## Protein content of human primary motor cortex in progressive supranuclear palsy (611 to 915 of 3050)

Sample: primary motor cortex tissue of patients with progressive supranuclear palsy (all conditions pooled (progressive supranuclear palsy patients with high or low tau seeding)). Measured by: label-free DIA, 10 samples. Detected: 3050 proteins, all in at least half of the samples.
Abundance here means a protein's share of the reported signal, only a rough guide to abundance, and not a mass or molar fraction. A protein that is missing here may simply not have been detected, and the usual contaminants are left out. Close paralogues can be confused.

| Gene | Accession | Protein | Abundance (ppm) |
| --- | --- | --- | --- |
| LYSMD1 | Q96S90 | LysM and putative peptidoglycan-binding domain-containing protein 1 | 160 |
| ABLIM2 | Q6H8Q1 | Actin-binding LIM protein 2 | 160 |
| CYCS | P99999 | Cytochrome c | 160 |
| EIF4B | P23588 | Eukaryotic translation initiation factor 4B | 160 |
| PC | P11498 | Pyruvate carboxylase, mitochondrial | 160 |
| PPA1 | Q15181 | Inorganic pyrophosphatase | 160 |
| GNAS | P63092 | Guanine nucleotide-binding protein G(s) subunit alpha isoforms short | 160 |
| ATP6V1F | Q16864 | V-type proton ATPase subunit F | 160 |
| QKI | Q96PU8 | KH domain-containing RNA-binding protein QKI | 160 |
| AK3 | Q9UIJ7 | GTP:AMP phosphotransferase AK3, mitochondrial | 160 |
| RUFY3 | Q7L099 | Protein RUFY3 | 160 |
| UFM1 | P61960 | Ubiquitin-fold modifier 1 | 160 |
| CAP1 | Q01518 | Adenylyl cyclase-associated protein 1 | 160 |
| SRSF2 | Q01130 | Serine/arginine-rich splicing factor 2 | 160 |
| NPTX1 | Q15818 | Neuronal pentraxin-1 | 160 |
| ACOT13 | Q9NPJ3 | Acyl-coenzyme A thioesterase 13 | 160 |
| TRIM28 | Q13263 | Transcription intermediary factor 1-beta | 160 |
| CDH2 | P19022 | Cadherin-2 | 160 |
| PRR36 | Q9H6K5 | Proline-rich protein 36 | 160 |
| APP | P05067 | Amyloid-beta precursor protein | 160 |
| ALDH1L1 | O75891 | Cytosolic 10-formyltetrahydrofolate dehydrogenase | 160 |
| NCL | P19338 | Nucleolin | 160 |
| CACNA2D1 | P54289 | Voltage-dependent calcium channel subunit alpha-2/delta-1 | 150 |
| MCEE | Q96PE7 | Methylmalonyl-CoA epimerase, mitochondrial | 150 |
| CZIB | Q9NWV4 | CXXC motif containing zinc binding protein | 150 |
| FMN2 | Q9NZ56 | Formin-2 | 150 |
| OPA1 | O60313 | Dynamin-like GTPase OPA1, mitochondrial | 150 |
| MTCH2 | Q9Y6C9 | Mitochondrial carrier homolog 2 | 150 |
| CAPZA1 | P52907 | F-actin-capping protein subunit alpha-1 | 150 |
| GSTM3 | P21266 | Glutathione S-transferase Mu 3 | 150 |
| ENO3 | P13929 | Beta-enolase | 150 |
| RPH3A | Q9Y2J0 | Rabphilin-3A | 150 |
| FTL | P02792 | Ferritin light chain | 150 |
| SNPH | O15079 | Syntaphilin | 150 |
| PI4KA | P42356 | Phosphatidylinositol 4-kinase alpha | 150 |
| EEF1A1 | P68104 | Elongation factor 1-alpha 1 | 150 |
| ATP5MG | O75964 | ATP synthase F(0) complex subunit g, mitochondrial | 150 |
| PRKAR2B | P31323 | cAMP-dependent protein kinase type II-beta regulatory subunit | 150 |
| HIBADH | P31937 | 3-hydroxyisobutyrate dehydrogenase, mitochondrial | 150 |
| PTPRD | P23468 | Receptor-type tyrosine-protein phosphatase delta | 150 |
| SRSF9 | Q13242 | Serine/arginine-rich splicing factor 9 | 150 |
| CORO1A | P31146 | Coronin-1A | 150 |
| ACLY | P53396 | ATP-citrate synthase | 150 |
| GPM6B | Q13491 | Neuronal membrane glycoprotein M6-b | 150 |
| NAPA | P54920 | Alpha-soluble NSF attachment protein | 140 |
| DAG1 | Q14118 | Dystroglycan 1 | 140 |
| SCCPDH | Q8NBX0 | Saccharopine dehydrogenase-like oxidoreductase | 140 |
| BCAM | P50895 | Basal cell adhesion molecule | 140 |
| CD9 | P21926 | CD9 antigen | 140 |
| TMOD2 | Q9NZR1 | Tropomodulin-2 | 140 |
| SEPTIN8 | Q92599 | Septin-8 | 140 |
| CD59 | P13987 | CD59 glycoprotein | 140 |
| PRDX4 | Q13162 | Peroxiredoxin-4 | 140 |
| CRYZ | Q08257 | Quinone oxidoreductase | 140 |
| C12orf57 | Q99622 | Protein C10 | 140 |
| ATIC | P31939 | Bifunctional purine biosynthesis protein ATIC | 140 |
| ATXN2L | Q8WWM7 | Ataxin-2-like protein | 140 |
| ARPC5L | Q9BPX5 | Actin-related protein 2/3 complex subunit 5-like protein | 140 |
| MYH10 | P35580 | Myosin-10 | 140 |
| SOD3 | P08294 | Extracellular superoxide dismutase [Cu-Zn] | 140 |
| STMN2 | Q93045 | Stathmin-2 | 140 |
| SLC25A22 | Q9H936 | Mitochondrial glutamate carrier 1 | 140 |
| MSRB2 | Q9Y3D2 | Methionine-R-sulfoxide reductase B2, mitochondrial | 140 |
| SLC44A1 | Q8WWI5 | Choline transporter-like protein 1 | 140 |
| ACAA1 | P09110 | 3-ketoacyl-CoA thiolase, peroxisomal | 140 |
| CPLX1 | O14810 | Complexin-1 | 140 |
| YWHAB | P31946 | 14-3-3 protein beta/alpha | 140 |
| JPT1 | Q9UK76 | Jupiter microtubule associated homolog 1 | 140 |
| ARL6IP4 | Q66PJ3 | ADP-ribosylation factor-like protein 6-interacting protein 4 | 140 |
| RPSA | P08865 | Small ribosomal subunit protein uS2 | 140 |
| OLA1 | Q9NTK5 | Obg-like ATPase 1 | 130 |
| PIR | O00625 | Pirin | 130 |
| COX7A2L | O14548 | Cytochrome c oxidase subunit 7A2-like, mitochondrial | 130 |
| GIT1 | Q9Y2X7 | ARF GTPase-activating protein GIT1 | 130 |
| PSMC3 | P17980 | 26S proteasome regulatory subunit 6A | 130 |
| Mgu | P10746 | Uroporphyrinogen-III synthase | 130 |
| ELAVL1 | Q15717 | ELAV-like protein 1 | 130 |
| SEPTIN11 | Q9NVA2 | Septin-11 | 130 |
| GLRX5 | Q86SX6 | Glutaredoxin-related protein 5, mitochondrial | 130 |
| LMNB2 | Q03252 | Lamin-B2 | 130 |
| FGF1 | P05230 | Fibroblast growth factor 1 | 130 |
| ATP5IF1 | Q9UII2 | ATPase inhibitor, mitochondrial | 130 |
| NECTIN1 | Q15223 | Nectin-1 | 130 |
| ACBD7 | Q8N6N7 | Acyl-CoA-binding domain-containing protein 7 | 130 |
| GNAQ | P50148 | Guanine nucleotide-binding protein G(q) subunit alpha | 130 |
| ENDOD1 | O94919 | Endonuclease domain-containing 1 protein | 130 |
| RPL18 | Q07020 | Large ribosomal subunit protein eL18 | 130 |
| CPLX2 | Q6PUV4 | Complexin-2 | 130 |
| CARHSP1 | Q9Y2V2 | Calcium-regulated heat-stable protein 1 | 130 |
| CNN3 | Q15417 | Calponin-3 | 130 |
| SEPTIN2 | Q15019 | Septin-2 | 130 |
| AZGP1 | P25311 | Zinc-alpha-2-glycoprotein | 130 |
| CHD3 | Q12873 | Chromodomain-helicase-DNA-binding protein 3 | 130 |
| SPARCL1 | Q14515 | SPARC-like protein 1 | 130 |
| G3BP2 | Q9UN86 | Ras GTPase-activating protein-binding protein 2 | 130 |
| CCS | O14618 | Copper chaperone for superoxide dismutase | 130 |
| CHGB | P05060 | Secretogranin-1 | 130 |
| MPP1 | Q00013 | 55 kDa erythrocyte membrane protein | 130 |
| SGTB | Q96EQ0 | Small glutamine-rich tetratricopeptide repeat-containing protein beta | 130 |
| UBQLN2 | Q9UHD9 | Ubiquilin-2 | 130 |
| PPIAL4C | A0A0B4J2A2 | Peptidyl-prolyl cis-trans isomerase A-like 4C | 130 |
| NDUFA10 | O95299 | NADH dehydrogenase [ubiquinone] 1 alpha subcomplex subunit 10, mitochondrial | 130 |
| PPIB | P23284 | Peptidyl-prolyl cis-trans isomerase B | 130 |
| NME2 | P22392 | Nucleoside diphosphate kinase B | 130 |
| CA1 | P00915 | Carbonic anhydrase 1 | 130 |
| HNRNPA3 | P51991 | Heterogeneous nuclear ribonucleoprotein A3 | 130 |
| FN3K | Q9H479 | Fructosamine-3-kinase | 130 |
| NIPSNAP2 | O75323 | Protein NipSnap homolog 2 | 120 |
| ANP32A | P39687 | Acidic leucine-rich nuclear phosphoprotein 32 family member A | 120 |
| AP3B2 | Q13367 | AP-3 complex subunit beta-2 | 120 |
| NAXD | Q8IW45 | ATP-dependent (S)-NAD(P)H-hydrate dehydratase | 120 |
| HSP90AB2P | Q58FF8 | Putative heat shock protein HSP 90-beta 2 | 120 |
| TTR | P02766 | Transthyretin | 120 |
| GRHPR | Q9UBQ7 | Glyoxylate reductase/hydroxypyruvate reductase | 120 |
| NDUFA9 | Q16795 | NADH dehydrogenase [ubiquinone] 1 alpha subcomplex subunit 9, mitochondrial | 120 |
| CISD1 | Q9NZ45 | CDGSH iron-sulfur domain-containing protein 1 | 120 |
| TOM1 | O60784 | Target of Myb1 membrane trafficking protein | 120 |
| CAP2 | P40123 | Adenylyl cyclase-associated protein 2 | 120 |
| IDH3B | O43837 | Isocitrate dehydrogenase [NAD] subunit beta, mitochondrial | 120 |
| CARMIL2 | Q6F5E8 | Capping protein, Arp2/3 and myosin-I linker protein 2 | 120 |
| NDUFAF3 | Q9BU61 | NADH dehydrogenase [ubiquinone] 1 alpha subcomplex assembly factor 3 | 120 |
| TGM2 | P21980 | Protein-glutamine gamma-glutamyltransferase 2 | 120 |
| CRTC1 | Q6UUV9 | CREB-regulated transcription coactivator 1 | 120 |
| ADD3 | Q9UEY8 | Gamma-adducin | 120 |
| PPP1R1B | Q9UD71 | Protein phosphatase 1 regulatory subunit 1B | 120 |
| PFDN5 | Q99471 | Prefoldin subunit 5 | 120 |
| STX1A | Q16623 | Syntaxin-1A | 120 |
| AGRN | O00468 | Agrin | 120 |
| NDUFA13 | Q9P0J0 | NADH dehydrogenase [ubiquinone] 1 alpha subcomplex subunit 13 | 120 |
| TLN1 | Q9Y490 | Talin-1 | 120 |
| FABP7 | O15540 | Fatty acid-binding protein, brain | 120 |
| FLNB | O75369 | Filamin-B | 120 |
| AIFM1 | O95831 | Apoptosis-inducing factor 1, mitochondrial | 120 |
| TAGLN2 | P37802 | Transgelin-2 | 120 |
| DNAJC6 | O75061 | Auxilin | 120 |
| RCN1 | Q15293 | Reticulocalbin-1 | 120 |
| ATP1B2 | P14415 | Sodium/potassium-transporting ATPase subunit beta-2 | 120 |
| PLCB1 | Q9NQ66 | 1-phosphatidylinositol 4,5-bisphosphate phosphodiesterase beta-1 | 120 |
| RAD23B | P54727 | UV excision repair protein RAD23 homolog B | 120 |
| FAM3C | Q92520 | Protein FAM3C | 120 |
| TIMM10 | P62072 | Mitochondrial import inner membrane translocase subunit Tim10 | 120 |
| SYNGAP1 | Q96PV0 | Ras/Rap GTPase-activating protein SynGAP | 120 |
| GDA | Q9Y2T3 | Guanine deaminase | 120 |
| COX7A2 | P14406 | Cytochrome c oxidase subunit 7A2, mitochondrial | 120 |
| RAE1 | P78406 | mRNA export factor RAE1 | 120 |
| ATP2B4 | P23634 | Plasma membrane calcium-transporting ATPase 4 | 110 |
| LGALS3BP | Q08380 | Galectin-3-binding protein | 110 |
| HEPACAM | Q14CZ8 | Hepatic and glial cell adhesion molecule | 110 |
| CTNNB1 | P35222 | Catenin beta-1 | 110 |
| SET | Q01105 | Protein SET | 110 |
| TIMM8A | O60220 | Mitochondrial import inner membrane translocase subunit Tim8 A | 110 |
| TRIM2 | Q9C040 | Tripartite motif-containing protein 2 | 110 |
| LUZP1 | Q86V48 | Leucine zipper protein 1 | 110 |
| LLGL1 | Q15334 | Lethal(2) giant larvae protein homolog 1 | 110 |
| CDC42 | P60953 | Cell division control protein 42 homolog | 110 |
| ATP2B3 | Q16720 | Plasma membrane calcium-transporting ATPase 3 | 110 |
| CASKIN1 | Q8WXD9 | Caskin-1 | 110 |
| GMFB | P60983 | Glia maturation factor beta | 110 |
| FLOT1 | O75955 | Flotillin-1 | 110 |
| CCT2 | P78371 | T-complex protein 1 subunit beta | 110 |
| DCLK1 | O15075 | Serine/threonine-protein kinase DCLK1 | 110 |
| CORO2B | Q9UQ03 | Coronin-2B | 110 |
| CAPN1 | P07384 | Calpain-1 catalytic subunit | 110 |
| PAK1 | Q13153 | Serine/threonine-protein kinase PAK 1 | 110 |
| FBXO2 | Q9UK22 | F-box only protein 2 | 110 |
| ATP6V1H | Q9UI12 | V-type proton ATPase subunit H | 110 |
| DTNA | Q9Y4J8 | Dystrobrevin alpha | 110 |
| LGALS3 | P17931 | Galectin-3 | 110 |
| AP1B1 | Q10567 | AP-1 complex subunit beta-1 | 110 |
| CLNS1A | P54105 | Methylosome subunit pICln | 110 |
| IGHG2 | P01859 | Immunoglobulin heavy constant gamma 2 | 110 |
| USP5 | P45974 | Ubiquitin carboxyl-terminal hydrolase 5 | 110 |
| ELOC | Q15369 | Elongin-C | 110 |
| DUSP3 | P51452 | Dual specificity protein phosphatase 3 | 110 |
| TPT1 | P13693 | Translationally-controlled tumor protein | 110 |
| GPX4 | P36969 | Phospholipid hydroperoxide glutathione peroxidase GPX4 | 110 |
| AP2S1 | P53680 | AP-2 complex subunit sigma | 110 |
| OGDH | Q02218 | 2-oxoglutarate dehydrogenase complex component E1 | 110 |
| IGKV3-15 | P01624 | Immunoglobulin kappa variable 3-15 | 110 |
| CD47 | Q08722 | Leukocyte surface antigen CD47 | 110 |
| HNRNPH1 | P31943 | Heterogeneous nuclear ribonucleoprotein H | 110 |
| TINAGL1 | Q9GZM7 | Tubulointerstitial nephritis antigen-like | 110 |
| NTPCR | Q9BSD7 | Cancer-related nucleoside-triphosphatase | 110 |
| LAMB2 | P55268 | Laminin subunit beta-2 | 110 |
| IGSF21 | Q96ID5 | Immunoglobulin superfamily member 21 | 110 |
| P4HB | P07237 | Protein disulfide-isomerase | 110 |
| SRSF11 | Q05519 | Serine/arginine-rich splicing factor 11 | 110 |
| DLG3 | Q92796 | Disks large homolog 3 | 110 |
| PPP2R2A | P63151 | Serine/threonine-protein phosphatase 2A 55 kDa regulatory subunit B alpha isoform | 100 |
| HINT3 | Q9NQE9 | Adenosine 5'-monophosphoramidase HINT3 | 100 |
| SLC17A7 | Q9P2U7 | Vesicular glutamate transporter 1 | 100 |
| MT-CO2 | P00403 | Cytochrome c oxidase subunit 2 | 100 |
| JCHAIN | P01591 | Immunoglobulin J chain | 100 |
| IQSEC1 | Q6DN90 | IQ motif and SEC7 domain-containing protein 1 | 100 |
| ACOT7 | O00154 | Cytosolic acyl coenzyme A thioester hydrolase | 100 |
| CAPZB | P47756 | F-actin-capping protein subunit beta | 100 |
| PGLS | O95336 | 6-phosphogluconolactonase | 100 |
| UGP2 | Q16851 | UTP--glucose-1-phosphate uridylyltransferase | 100 |
| MAT2B | Q9NZL9 | Methionine adenosyltransferase 2 subunit beta | 100 |
| PSMD4 | P55036 | 26S proteasome non-ATPase regulatory subunit 4 | 100 |
| HYOU1 | Q9Y4L1 | Hypoxia up-regulated protein 1 | 100 |
| PCSK1N | Q9UHG2 | ProSAAS | 100 |
| HSD17B4 | P51659 | Peroxisomal multifunctional enzyme type 2 | 100 |
| YARS1 | P54577 | Tyrosine--tRNA ligase, cytoplasmic | 100 |
| GNL1 | P36915 | Guanine nucleotide-binding protein-like 1 | 100 |
| MYL12B | O14950 | Myosin regulatory light chain 12B | 100 |
| ARPC4 | P59998 | Actin-related protein 2/3 complex subunit 4 | 99 |
| SV2B | Q7L1I2 | Synaptic vesicle glycoprotein 2B | 99 |
| SRXN1 | Q9BYN0 | Sulfiredoxin-1 | 99 |
| DNAJB1 | P25685 | DnaJ homolog subfamily B member 1 | 99 |
| UBXN1 | Q04323 | UBX domain-containing protein 1 | 99 |
| SNTA1 | Q13424 | Alpha-1-syntrophin | 99 |
| RPL12 | P30050 | Large ribosomal subunit protein uL11 | 99 |
| BSG | P35613 | Basigin | 99 |
| REPS2 | Q8NFH8 | RalBP1-associated Eps domain-containing protein 2 | 99 |
| SLC25A13 | Q9UJS0 | Electrogenic aspartate/glutamate antiporter SLC25A13, mitochondrial | 98 |
| SAMM50 | Q9Y512 | Sorting and assembly machinery component 50 homolog | 98 |
| NDUFS7 | O75251 | NADH dehydrogenase [ubiquinone] iron-sulfur protein 7, mitochondrial | 98 |
| ARHGDIB | P52566 | Rho GDP-dissociation inhibitor 2 | 98 |
| PSAT1 | Q9Y617 | Phosphoserine aminotransferase | 98 |
| DDX1 | Q92499 | ATP-dependent RNA helicase DDX1 | 98 |
| PGRMC1 | O00264 | Membrane-associated progesterone receptor component 1 | 98 |
| SH3GL3 | Q99963 | Endophilin-A3 | 98 |
| PFKL | P17858 | ATP-dependent 6-phosphofructokinase, liver type | 98 |
| H2BC11 | P06899 | Histone H2B type 1-J | 97 |
| HUWE1 | Q7Z6Z7 | E3 ubiquitin-protein ligase HUWE1 | 97 |
| TUBA8 | Q9NY65 | Tubulin alpha-8 chain | 97 |
| WASF1 | Q92558 | Actin-binding protein WASF1 | 97 |
| G3BP1 | Q13283 | Ras GTPase-activating protein-binding protein 1 | 97 |
| PTPA | Q15257 | Serine/threonine-protein phosphatase 2A activator | 97 |
| STAM | Q92783 | Signal transducing adapter molecule 1 | 96 |
| CHCHD3 | Q9NX63 | MICOS complex subunit MIC19 | 96 |
| PSMA1 | P25786 | Proteasome subunit alpha type-1 | 96 |
| FUBP3 | Q96I24 | Far upstream element-binding protein 3 | 96 |
| IGKV3D-11 | A0A0A0MRZ8 | Immunoglobulin kappa variable 3D-11 | 96 |
| PPIL3 | Q9H2H8 | Peptidyl-prolyl cis-trans isomerase-like 3 | 96 |
| PSPC1 | Q8WXF1 | Paraspeckle component 1 | 95 |
| CADM1 | Q9BY67 | Cell adhesion molecule 1 | 95 |
| RANBP1 | P43487 | Ran-specific GTPase-activating protein | 95 |
| GJA1 | P17302 | Gap junction alpha-1 protein | 95 |
| ARFIP1 | P53367 | Arfaptin-1 | 95 |
| LYSMD2 | Q8IV50 | LysM and putative peptidoglycan-binding domain-containing protein 2 | 95 |
| ATP6V1D | Q9Y5K8 | V-type proton ATPase subunit D | 94 |
| MBLAC1 | A4D2B0 | Metallo-beta-lactamase domain-containing protein 1 | 94 |
| SDHB | P21912 | Succinate dehydrogenase [ubiquinone] iron-sulfur subunit, mitochondrial | 94 |
| AKR7A2 | O43488 | Aflatoxin B1 aldehyde reductase member 2 | 94 |
| CCT6A | P40227 | T-complex protein 1 subunit zeta | 94 |
| GANAB | Q14697 | Neutral alpha-glucosidase AB | 94 |
| RPS3 | P23396 | Small ribosomal subunit protein uS3 | 94 |
| KIF1A | Q12756 | Kinesin-like protein KIF1A | 94 |
| CDC42EP2 | O14613 | Cdc42 effector protein 2 | 94 |
| PDXK | O00764 | Pyridoxal kinase | 93 |
| ACTR3 | P61158 | Actin-related protein 3 | 92 |
| DLG2 | Q15700 | Disks large homolog 2 | 92 |
| IDH3G | P51553 | Isocitrate dehydrogenase [NAD] subunit gamma, mitochondrial | 91 |
| KIAA1549L | Q6ZVL6 | UPF0606 protein KIAA1549L | 91 |
| RGN | Q15493 | Regucalcin | 91 |
| SLC12A5 | Q9H2X9 | Solute carrier family 12 member 5 | 91 |
| NDUFA8 | P51970 | NADH dehydrogenase [ubiquinone] 1 alpha subcomplex subunit 8 | 91 |
| NDUFS2 | O75306 | NADH dehydrogenase [ubiquinone] iron-sulfur protein 2, mitochondrial | 90 |
| SFN | P31947 | 14-3-3 protein sigma | 89 |
| GSTM2 | P28161 | Glutathione S-transferase Mu 2 | 89 |
| HSPA1L | P34931 | Heat shock 70 kDa protein 1-like | 89 |
| PRPH | P41219 | Peripherin | 89 |
| PPP1R2 | P41236 | Protein phosphatase inhibitor 2 | 89 |
| BCKDHA | P12694 | 2-oxoisovalerate dehydrogenase subunit alpha, mitochondrial | 89 |
| SUB1 | P53999 | Activated RNA polymerase II transcriptional coactivator p15 | 89 |
| ACTN2 | P35609 | Alpha-actinin-2 | 89 |
| GPD2 | P43304 | Glycerol-3-phosphate dehydrogenase, mitochondrial | 89 |
| PRRT3 | Q5FWE3 | Proline-rich transmembrane protein 3 | 89 |
| SYN3 | O14994 | Synapsin-3 | 88 |
| ATL1 | Q8WXF7 | Atlastin-1 | 88 |
| DLG4 | P78352 | Disks large homolog 4 | 88 |
| AGA | P20933 | N(4)-(beta-N-acetylglucosaminyl)-L-asparaginase | 88 |
| TMT1A | Q9H8H3 | Thiol S-methyltransferase TMT1A | 86 |
| EZR | P15311 | Ezrin | 86 |
| ZNF428 | Q96B54 | Zinc finger protein 428 | 86 |
| GNAZ | P19086 | Guanine nucleotide-binding protein G(z) subunit alpha | 86 |
| NACAD | O15069 | NAC-alpha domain-containing protein 1 | 86 |
| LRP1 | Q07954 | Prolow-density lipoprotein receptor-related protein 1 | 86 |
| DMXL2 | Q8TDJ6 | DmX-like protein 2 | 86 |
| CEP170B | Q9Y4F5 | Centrosomal protein of 170 kDa protein B | 86 |
| SYNGR3 | O43761 | Synaptogyrin-3 | 86 |
| SEC31A | O94979 | Protein transport protein Sec31A | 85 |
| RPS8 | P62241 | Small ribosomal subunit protein eS8 | 85 |
| CD44 | P16070 | CD44 antigen | 85 |
| MATR3 | P43243 | Matrin-3 | 85 |
| CDC37 | Q16543 | Hsp90 co-chaperone Cdc37 | 85 |
| EEA1 | Q15075 | Early endosome antigen 1 | 85 |
| NAP1L4 | Q99733 | Nucleosome assembly protein 1-like 4 | 84 |
| CA4 | P22748 | Carbonic anhydrase 4 | 84 |
| MACF1 | Q9UPN3 | Microtubule-actin cross-linking factor 1, isoforms 1/2/3/4/5 | 84 |
| MYO18A | Q92614 | Unconventional myosin-XVIIIa | 84 |
| ADH5 | P11766 | Alcohol dehydrogenase class-3 | 84 |
| UBE2L3 | P68036 | Ubiquitin-conjugating enzyme E2 L3 | 84 |
| MYH9 | P35579 | Myosin-9 | 83 |
| GPR158 | Q5T848 | Metabotropic glycine receptor | 83 |
| PLLP | Q9Y342 | Plasmolipin | 83 |
| HAPLN4 | Q86UW8 | Hyaluronan and proteoglycan link protein 4 | 83 |
| SNX1 | Q13596 | Sorting nexin-1 | 83 |
| IMPA1 | P29218 | Inositol monophosphatase 1 | 82 |
| A2M | P01023 | Alpha-2-macroglobulin | 82 |
| PHYHIPL | Q96FC7 | Phytanoyl-CoA hydroxylase-interacting protein-like | 82 |
| DYNC1LI2 | O43237 | Cytoplasmic dynein 1 light intermediate chain 2 | 82 |
| COPS8 | Q99627 | COP9 signalosome complex subunit 8 | 82 |